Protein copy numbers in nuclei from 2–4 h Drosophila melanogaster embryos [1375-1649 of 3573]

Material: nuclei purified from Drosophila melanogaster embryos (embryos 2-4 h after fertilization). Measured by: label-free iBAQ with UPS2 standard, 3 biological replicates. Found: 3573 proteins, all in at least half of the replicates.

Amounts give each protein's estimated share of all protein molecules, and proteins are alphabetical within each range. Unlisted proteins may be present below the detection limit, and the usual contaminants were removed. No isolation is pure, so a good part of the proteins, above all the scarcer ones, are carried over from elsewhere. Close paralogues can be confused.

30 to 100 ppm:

| Gene name | Description |
| --- | --- |
| 4E-T | Eukaryotic translation initiation factor 4E transporter |
| Aatf | Protein Aatf |
| Aats-asp | Aspartyl-tRNA synthetase, isoform A |
| Aats-ile | Isoleucyl-tRNA synthetase, isoform A |
| AGO1 | Argonaute protein |
| AIMP2 | Probable aminoacyl tRNA synthase complex-interacting multifunctional protein 2 |
| Ald1 | Fructose-bisphosphate aldolase |
| anon-63BC-T3 | LD47616p |
| anon-WO0172774.58 | LD47970p |
| APC4 | Anaphase promoting complex subunit 4, isoform C |
| ArfGAP3 | ADP-ribosylation factor GTPase activating protein 3, isoform E |
| asp | Protein abnormal spindle |
| asrij | OCIA domain-containing protein 1 |
| Atac3 | Ada2a-containing complex component 3, isoform B |
| ATPsynG | ATP synthase subunit g |
| Atxn7 | Ataxin-7 |
| bcd | Homeotic protein bicoid |
| BcDNA.GH06032 | Cation-transporting ATPase |
| BcDNA:RE11282 | Uncharacterized protein |
| beg | Probable malonyl-CoA-acyl carrier protein transacylase, mitochondrial |
| BEST:LD29336 | CG8326-PA |
| Br140 | Bromodomain-containing protein homolog |
| brat | Protein brain tumor |
| Cap-G | SD10043p |
| Cdc2rk | Cdc2-related-kinase |
| Ced-12 | Ced-12 |
| Cfp1 | CXXC-type zinc finger protein 1 |
| CG10265-RB | CG10265, isoform A |
| CG10880 | CG10880, isoform B |
| CG10984 | CG10984, isoform A |
| CG11030-RA | CG11030, isoform A |
| CG11555 | CG11555, isoform B |
| CG11723 | CG11723, isoform B |
| CG15293 | CG15293, isoform A |
| CG15432-RA | CG15432, isoform B |
| CG15514 | CG15514, isoform B |
| CG1582 | CG1582, isoform A |
| CG16940 | CG16940, isoform A |
| CG17540 | Splicing factor 45 |
| CG1785 | Ribosome biogenesis protein NOP53 |
| CG2186 | CG2186, isoform A |
| CG30415 | CG30415, isoform A |
| CG30497 | CG30497, isoform A |
| CG31460 | Protein KRTCAP2 homolog |
| CG32767 | IP01381p |
| CG3335 | SD14970p |
| CG34001 | CG34001, isoform B |
| CG4291-RA | CG4291, isoform B |
| CG4887-RA | CG4887, isoform A |
| cg5800 | ATP-dependent RNA helicase |
| CG6020-RA | NADH dehydrogenase [ubiquinone] 1 alpha subcomplex subunit 9, mitochondrial |
| CG6316 | CG32075, isoform A |
| CG6340 | CG6340, isoform B |
| CG6693 | J domain-containing protein CG6693 |
| CG6707 | CG6707, isoform B |
| CG7379 | Inhibitor of growth protein |
| CG7430 | Dihydrolipoyl dehydrogenase |
| CG7744 | SD10769p |
| CG7872 | DnaJ homolog subfamily C member 25 homolog |
| CG7879 | SD09402p |
| CG8289 | CG8289, isoform B |
| CG8414 | Polynucleotide 5'-hydroxyl-kinase NOL9 |
| CG8549 | CG8549, isoform B |
| CG8677 | CG8677, isoform B |
| CG9641 | CG9641, isoform A |
| CG9921 | CG9921, isoform B |
| cid | Histone H3-like centromeric protein cid |
| CLIP-190 | Restin homolog |
| Cnep1r2 | Nuclear envelope phosphatase-regulatory subunit 1 homolog |
| Cnot4 | Cnot 4 homologue, isoform L |
| Cp38 | Chorion protein S38 |
| CycA | G2/mitotic-specific cyclin-A |
| D19B | D19B |
| Dap160 | Dynamin associated protein 160, isoform H |
| DCTN1-p150 | Dynactin subunit 1 |
| DCTN3-p24 | CG9893 protein |
| Deaf1 | Deformed epidermal autoregulatory factor 1 |
| dgrn | Degringolade, isoform D |
| dgt3 | Augmin complex subunit dgt3 |
| dia | Protein diaphanous |
| Dlip3 | Dorsal interacting protein 3 |
| Dmel\CG11123 | RH42110p |
| Dmel\CG11414 | RING-type E3 ubiquitin transferase |
| Dmel\CG11679 | GM02445p |
| Dmel\CG11788 | Sister chromatid cohesion protein DCC1 |
| Dmel\CG11808 | GH08125p |
| Dmel\CG12499 | Nucleolar pre-ribosomal-associated protein 1 |
| Dmel\CG15382 | GEO07570p1 |
| Dmel\CG17249 | LD14179p |
| Dmel\CG2260 | LD41718p |
| Dmel\CG34214 | GEO02646p1 |
| Dmel\CG4570 | CG4570 protein |
| Dmel\CG6665 | Uncharacterized protein |
| Dmel\CG7246 | RE67794p |
| Dmel\CG7382 | Mitochondrial import inner membrane translocase subunit Tim21 |
| Dmel\CG7488 | GTPase Era, mitochondrial |
| Dmel\CG7878 | RNA helicase |
| Dmel\CG8460 | Chitinase domain-containing protein 1 |
| Dmel\CG8461 | rRNA biogenesis protein RRP36 |
| Dmel\CG8531 | LD27406p |
| Dmel\CG8944 | LD18191p |
| Dp | Transcription factor Dp |
| E(z) | Histone-lysine N-methyltransferase E(z) |
| eff | Ubiquitin-conjugating enzyme E2-17 kDa |
| eIF2B-epsilon | Eukaryotic initiation factor eIF2B epsilon subunit |
| eIF2D | Eukaryotic translation initiation factor 2D |
| emb | Exportin-1 |
| EMSY | BRCA2-interacting transcriptional repressor EMSY |
| ena | Protein enabled |
| enok | Histone acetyltransferase |
| Ets97D | DNA-binding protein Ets97D |
| Fanci | Fanconi anemia group I protein homolog |
| Femcoat | FEMCOAT |
| Flacc | Fl(2)d-associated complex component |
| FLASH | FLASH ortholog, isoform A |
| FoxK | Forkhead domain 68A, isoform O |
| FRG1 | Protein FRG1 homolog |
| fs(1)Ya | Mitosis initiation protein fs(1)Ya |
| ftz-f1 | Nuclear hormone receptor FTZ-F1 |
| GAA1 | GH05723p |
| GCS2beta | CG6453, isoform A |
| gdl | Gonadal protein gdl |
| Gem3 | RNA helicase |
| Gem4b/Gem4c | Gem-associated protein 4b |
| Glg1 | Golgi complex-localized glycoprotein 1, isoform A |
| GlnRS | Probable glutamine--tRNA ligase |
| Gprk1 | G protein-coupled receptor kinase 1 |
| Grip163 | Grip163 |
| Grl62a | Gustatory receptor-like 62a |
| gw | Protein Gawky |
| Hakai | E3 ubiquitin-protein ligase Hakai |
| HDAC3 | Histone deacetylase |
| HDAC4 | HDAC4, isoform I |
| htk | CG34422, isoform D |
| ida | Imaginal discs arrested |
| Ifrd1 | Interferon-related developmental regulator 1 |
| IleRS-m | isoleucine--tRNA ligase |
| Ing5 | Inhibitor of growth protein 5 |
| Ino80 | Chromatin-remodeling ATPase INO80 |
| jnj | Java no jive |
| Kap-alpha1 | Importin subunit alpha |
| Kdm4B | Probable lysine-specific demethylase 4B |
| koko | Kokopelli, isoform B |
| l(3)neo38 | LP14345p |
| l(3)psg2 | Lethal (3) persistent salivary gland 2 |
| La | AT22034p |
| lap | Phosphatidylinositol-binding clathrin assembly protein LAP |
| lgs | Protein BCL9 homolog |
| Lsm10-RA | MIP32158p1 |
| Lst8 | Protein LST8 homolog |
| lwr | SUMO-conjugating enzyme |
| MAP1A | Methionine aminopeptidase |
| mbt | Serine/threonine-protein kinase PAK mbt |
| Mcm10 | Protein MCM10 homolog |
| MCU | Calcium uniporter protein, mitochondrial |
| Mecr | Enoyl-[acyl-carrier-protein] reductase, mitochondrial |
| MED26 | Mediator of RNA polymerase II transcription subunit 26 |
| mei-41 | Serine/threonine-protein kinase ATR |
| meigo | Solute carrier family 35 member B1 homolog |
| mge | Mitochondrial import receptor subunit TOM22 homolog |
| mira | Miranda, isoform A |
| mnb | Serine/threonine-protein kinase minibrain |
| Mpcp | Phosphate transporter |
| Mpp6 | GEO07784p1 |
| mrj | DnaJ-related co-chaperone MRJ |
| mRpL20 | Large ribosomal subunit protein bL20m |
| mRpL4 | Large ribosomal subunit protein uL4m |
| mRpL42 | Mitochondrial ribosomal protein L42, isoform A |
| mRpS17 | Mitochondrial ribosomal protein S17 |
| mRpS21 | Mitochondrial ribosomal protein S21, isoform A |
| mRpS30 | GH05406p |
| mRpS7 | Small ribosomal subunit protein uS7m |
| mTerf5 | Transcription termination factor 5, mitochondrial |
| mxc | Multi sex combs, isoform A |
| NAA20 |  |
| ND-13B | NADH dehydrogenase (Ubiquinone) 13 kDa B subunit |
| ND-15 | CG11455, isoform A |
| ND-19 | CG3683 protein |
| ND-20 | CG9172, isoform A |
| ND-23 | NADH dehydrogenase (ubiquinone) 23 kDa subunit |
| ND-51 | CG9140, isoform B |
| ND-75 | NADH-ubiquinone oxidoreductase 75 kDa subunit, mitochondrial |
| ND-B14.5A | CG3621, isoform A |
| ND-B18 | CG5548, isoform B |
| Neu2 | Neuroectoderm-expressed 2, isoform A |
| Noc3 | Nucleolar complex protein 3 |
| nopo | No poles, isoform B |
| Ns2 | Nuclear GTP binding protein |
| Nsun5 | 28S rRNA (cytosine-C(5))-methyltransferase |
| P00709ups | LALBA_HUMAN_UPS Alpha-lactalbumin (Chain 20-142) |
| P58IPK | LD25575p |
| P61626ups | LYSC_HUMAN_UPS Lysozyme C (Chain 19-148) |
| P63279ups | UBC9_HUMAN_UPS SUMO-conjugating enzyme UBC9 (Chain 1-158) |
| PAN2 | PAN2-PAN3 deadenylation complex catalytic subunit PAN2 |
| Pcf11 | Inverse regulator a, isoform F |
| PF1 | PHD finger protein 12 |
| Pgant7 | N-acetylgalactosaminyltransferase 7 |
| PIF1 | ATP-dependent DNA helicase PIF1 |
| PNPase | polyribonucleotide nucleotidyltransferase |
| PolA1 | DNA polymerase alpha catalytic subunit |
| Pop4 | Ribonuclease P protein subunit p29 |
| Pp4-19C | Serine/threonine-protein phosphatase 4 catalytic subunit |
| Ppil4 | Peptidyl-prolyl cis-trans isomerase |
| pre-mod(mdg4)-C | Pre-mod(Mdg4)-C, isoform B |
| Prim2 | DNA primase large subunit |
| Prosalpha3 | Proteasome subunit alpha type-4 |
| Prp16 | RNA helicase |
| Prp18 | Pre-mRNA-splicing factor 18 |
| psidin | Phagocyte signaling-impaired protein |
| pum | Maternal protein pumilio |
| Pus7 | Pseudouridylate synthase 7 homolog |
| pygo | Protein pygopus |
| qkr54B | Quaking related 54B, isoform A |
| qkr58E-2 | Quaking related 58E-2, isoform A |
| r2d2 | LD06392p |
| Rat1 | 5'-3' exoribonuclease 2 homolog |
| RecQ5 | Recq helicase 5 |
| REG | LD45860p |
| Rho1 | Ras-like GTP-binding protein Rho1 |
| Rlb1 | Rlb |
| RPA3 | GEO08380p1 |
| Rpp30 | GH06023p |
| Rrp6 | Exosome complex component 10 homolog |
| Rtel1 | Regulator of telomere elongation helicase 1 homolog |
| Sap30 | Histone deacetylase complex subunit SAP30 homolog |
| Sce | E3 ubiquitin-protein ligase RING1 |
| Scox | AT19154p |
| Secp43 | tRNA selenocysteine-associated protein 1 |
| Set1 | Histone-lysine N-methyltransferase SETD1 |
| Set2 | Histone-lysine N-methyltransferase Set2 |
| Sgf11 | SAGA-associated factor 11 homolog |
| shi | Dynamin |
| shtd | CG9198-PA, isoform A |
| sip1 | Septin-interacting protein 1 |
| sip2 | Septin interacting protein 2, isoform A |
| sno | Protein strawberry notch |
| Snp | 3'-5' exonuclease Snipper |
| Spc25 | Kinetochore protein Spc25 |
| spd-2 | BcDNA.LD24702 |
| spen | Protein split ends |
| Spx | Splicing factor 3B subunit 4 |
| sti | non-specific serine/threonine protein kinase |
| su(sable) | Protein suppressor of sable |
| Su(var)3-9 | Histone-lysine N-methyltransferase Su(var)3-9 |
| su(w[a]) | Protein suppressor of white apricot |
| Su(z)12 | Polycomb protein Su(z)12 |
| Surf4 | Surfeit locus protein 4 homolog |
| Tango11 | Transport and Golgi organization protein 11 |
| Tdp1 | Tyrosyl-DNA phosphodiesterase 1 |
| Tfb5 | General transcription and DNA repair factor IIH subunit TFB5 |
| Tim14 | Mitochondrial import inner membrane translocase subunit TIM14 |
| tkv | Receptor protein serine/threonine kinase |
| Top3alpha | DNA topoisomerase 3-alpha |
| tsr | Cofilin/actin-depolymerizing factor homolog |
| tth | SD08423p |
| twi | Protein twist |
| Uaf1 | WD repeat-containing protein 48 homolog |
| Uba5 | Ubiquitin-like modifier-activating enzyme 5 |
| ubl | Ubiquitin-like protein 5 |
| Uch-L5 | Ubiquitin carboxyl-terminal hydrolase |
| Ufm1 | Ubiquitin-fold modifier 1 |
| Upf1 | Regulator of nonsense transcripts 1 homolog |
| Upf3 | SD10857p |
| Use1 | Vesicle transport protein USE1 |
| vas | ATP-dependent RNA helicase vasa |
| vir | Protein virilizer |
| vito | Nucleolar protein 12 |
| Vps11 | Vacuolar protein sorting-associated protein 11 homolog |
| wap | DDB1- and CUL4-associated factor 7 |
| wde | BcDNA.LD26050 |
| Xpc | DNA repair protein complementing XP-C cells homolog |
| YME1L | ATP-dependent zinc metalloprotease YME1L |
| Zif | LD25151p |
| Zmynd8 | MYND-type zinc finger-containing chromatin reader Zmynd8 |
| Zwilch | Protein zwilch |